Title: BCA2 – Beta carbonic anhydrase 2, chloroplastic in Arabidopsis thaliana [P42737]

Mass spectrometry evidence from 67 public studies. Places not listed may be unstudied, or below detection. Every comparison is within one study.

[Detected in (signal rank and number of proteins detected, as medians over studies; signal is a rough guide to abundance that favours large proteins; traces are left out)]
• seedling (Arabidopsis thaliana with Actinacidiphila cocklensis) [rank 31 of 2400 (1 study)]
• seedling (Arabidopsis thaliana with Actinacidiphila bryophytorum) [rank 32 of 2400 (1 study)]
• shoot [rank 49 of 4400 (5 studies, 16 to 50)]
• whole plant [rank 52 of 4600 (5 studies, 19 to 6400)]
• seedling [rank 50 of 3800 (19 studies, middle half 26 to 110)]
• rosette [rank 57 of 2500 (5 studies, 7 to 96)]
• leaf [rank 58 of 2300 (16 studies, middle half 34 to 84)]
• leaf epidermis (Arabidopsis thaliana with Fusarium graminearum) [rank 230 of 3600 (1 study)]
• leaf epidermis [rank 290 of 3700 (1 study)]
• root [rank 1700 of 6600 (3 studies, 1500 to 4600)]

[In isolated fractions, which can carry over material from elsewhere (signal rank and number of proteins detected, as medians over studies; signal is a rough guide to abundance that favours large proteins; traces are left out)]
• leaf, membranes [rank 2 of 2600 (1 study)]
• leaf, apoplastic fluid [rank 16 of 1300 (1 study)]
• leaf nuclei, nuclear extract [rank 47 of 1600 (1 study)]
• cotyledon, soluble fraction [rank 52 of 1800 (1 study)]
• leaf, Golgi apparatus [rank 43 of 730 (1 study)]
• chloroplasts [rank 74 of 2000 (2 studies, 66 to 81)]
• leaf apoplast, apoplastic fluid (Arabidopsis thaliana with Albugo laibachii) [rank 120 of 2000 (1 study)]
• leaf apoplast, apoplastic fluid [rank 100 of 1400 (2 studies, 47 to 160)]
• leaf, thylakoid membranes [rank 110 of 1100 (1 study)]
• shoot, thylakoids [rank 210 of 2600 (1 study)]
• leaf apoplast, apoplastic fluid (Arabidopsis thaliana with Albugo candida) [rank 220 of 2000 (1 study)]
• hypocotyl, cytosol [rank 270 of 2900 (1 study)]
• hypocotyl, membranes [rank 160 of 910 (1 study)]
• leaf, cell wall [rank 390 of 2300 (1 study)]
• root, plasma membrane [rank 1200 of 4800 (1 study)]

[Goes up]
• 72 h vs 48 h after imbibition, in seeds of Arabidopsis thaliana Col-0: 57-fold (n=3)
• 8 h white light vs 0 h (etiolated), in whole seedlings of Arabidopsis thaliana Col-0 grown 3 days in the dark: 1.8-fold (n=3)
• 12 h white light vs 0 h (etiolated), in whole seedlings of Arabidopsis thaliana Col-0 grown 3 days in the dark: 1.9-fold (n=3)
• 24 h white light vs 0 h (etiolated), in whole seedlings of Arabidopsis thaliana Col-0 grown 3 days in the dark: 6.6-fold (n=3)
• 48 h white light vs 0 h (etiolated), in whole seedlings of Arabidopsis thaliana Col-0 grown 3 days in the dark: 9.9-fold (n=3); this study has 2 more such comparisons

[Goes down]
• Albugo candida Nc2 infection (10 days) vs uninfected, in apoplastic fluid from leaves of Arabidopsis thaliana: 2.7-fold (n=3)
• bpg2 mutant with heterozygous uS10c deletion vs wild type, in 3-day-old Arabidopsis thaliana seedlings: 1.9-fold (n=3)
• 150 mM NaCl for 2 days vs untreated, in Col-0, in seedlings of Arabidopsis thaliana Col-0: 1.9-fold (n=3)
• lincomycin vs untreated, in Col-0, in 6-day-old Arabidopsis thaliana Col-0 seedlings: 39-fold (n=3)
• lincomycin vs untreated, in gun1-102 mutant, in 6-day-old Arabidopsis thaliana gun1-102 mutant seedlings: 39-fold (n=3)
• var1-1 mutant vs wild type, under cold stress at 12 °C, in whole Arabidopsis thaliana plants: 5.3-fold (n=3)
• nitrogen starvation vs control with nitrogen, in Arabidopsis thaliana Col-0 plants: 3.1-fold (n=4)
• nitrogen starvation vs control with nitrogen, in atg5 knockout, in Arabidopsis thaliana plants: 2.8-fold (n=4)
• nitrogen starvation vs control with nitrogen, in atg7 knockout, in Arabidopsis thaliana plants: 1.8-fold (n=4)
• nitrogen starvation vs control with nitrogen, in atg8 nine-gene mutant, in Arabidopsis thaliana plants: 1.8-fold (n=4)

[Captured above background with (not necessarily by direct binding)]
• RPL18 pull-down vs Col-0 control, in immunoprecipitates from mitochondria-enriched fractions of Arabidopsis thaliana seedlings: quantified only in RPL18 IP (n=2)
• PNET1-TurboID pull-down vs wild type, in streptavidin pull-downs of biotinylated proteins from 4-day-old Arabidopsis thaliana seedlings: 2.3-fold (n=2)

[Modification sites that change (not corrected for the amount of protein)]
• K105 ubiquitination (K-ε-GG) (P42737): dexamethasone (10 µM, 6 h, VND7 induction) vs mock, in VND7-VP16-GR line, in 10-day-old Arabidopsis thaliana seedlings: 1.8-fold lower (n=4)
• K128 ubiquitination (K-ε-GG) (P42737): dexamethasone (10 µM, 6 h, VND7 induction) vs mock, in VND7-VP16-GR line, in 10-day-old Arabidopsis thaliana seedlings: 2-fold lower (n=4)
• K151 ubiquitination (K-ε-GG) (P42737): dexamethasone (10 µM, 6 h, VND7 induction) vs mock, in VND7-VP16-GR line, in 10-day-old Arabidopsis thaliana seedlings: 1.8-fold lower (n=4)
• K299 ubiquitination (K-ε-GG) (P42737): dexamethasone (10 µM, 6 h, VND7 induction) vs mock, in VND7-VP16-GR line, in 10-day-old Arabidopsis thaliana seedlings: 2.1-fold lower (n=4)
• K86 ubiquitination (K-ε-GG) (P42737): dexamethasone (10 µM, 6 h, VND7 induction) vs mock, in VND7-VP16-GR line, in 10-day-old Arabidopsis thaliana seedlings: 1.9-fold lower (n=4)